**Arabidopsis thaliana Eukaryotic translation initiation factor isoform 4G-2 (EIF(ISO)4G2) [O82233]**

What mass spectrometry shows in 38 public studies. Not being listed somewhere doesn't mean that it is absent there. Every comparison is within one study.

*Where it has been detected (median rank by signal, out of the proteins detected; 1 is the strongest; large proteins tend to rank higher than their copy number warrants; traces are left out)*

  mature pollen: #650 of 3700 (1 study)
  cell suspension culture: #1100 of 4800 (1 study)
  embryo: #980 of 1900 (1 study)
  rosette: #1500 of 4000 (2 studies, 1400 to 1600)
  seedling: #1900 of 4700 (9 studies, middle half 1300 to 2000)
  whole plant: #2100 of 4600 (5 studies, 1400 to 3200)
  seed: #2700 of 7800 (1 study)
  leaf: #2000 of 3200 (3 studies, 1600 to 2800)
  shoot: #2500 of 4400 (5 studies, 2000 to 4200)
  leaf epidermis: #2200 of 3700 (1 study)
  cultured cells: #2200 of 3500 (3 studies, 1500 to 3500)
  root: #3400 of 6200 (4 studies, 2800 to 4000)

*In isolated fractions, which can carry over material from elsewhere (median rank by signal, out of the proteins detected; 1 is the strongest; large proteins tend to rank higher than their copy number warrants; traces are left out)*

  cell suspension culture, soluble fraction: #990 of 6000 (1 study)
  cultured cells, clathrin-coated vesicles: #820 of 3400 (1 study)

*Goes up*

  phosphate vs phosphate-starved [Arabidopsis thaliana suspension cell cultures]: 2x (n=4)
  pNHP2 line vs wild type [leaves of 28-day-old Arabidopsis thaliana plants]: 3.7x (n=3)

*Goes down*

  heterozygous uS10c deletion vs wild type [3-day-old Arabidopsis thaliana seedlings]: 1.6x (n=3)
  bpg2 mutant with heterozygous uS10c deletion vs wild type [3-day-old Arabidopsis thaliana seedlings]: 1.7x (n=3)
  lincomycin vs untreated, in Col-0 [6-day-old Arabidopsis thaliana Col-0 seedlings]: 1.9x (n=3)
  carbon starvation vs control with carbon [Arabidopsis thaliana Col-0 plants]: 3.5x (n=4)
  nitrogen starvation vs control with nitrogen [Arabidopsis thaliana Col-0 plants]: 2x (n=4)
  carbon starvation vs control with carbon, in atg5 knockout [Arabidopsis thaliana plants]: 1.9x (n=4)
  nitrogen starvation vs control with nitrogen, in atg5 knockout [Arabidopsis thaliana plants]: 2.8x (n=4); this study has 4 more such comparisons

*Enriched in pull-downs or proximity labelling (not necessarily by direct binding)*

  m7GTP cap pull-down vs blank agarose bead control, mock-inoculated [m7GTP cap pull-downs from whole eif4e1 knockout Arabidopsis thaliana plants vs blank agarose bead pull-downs from whole eif4e1 knockout Arabidopsis thaliana plants]: quantified only in KO mock cap (n=2)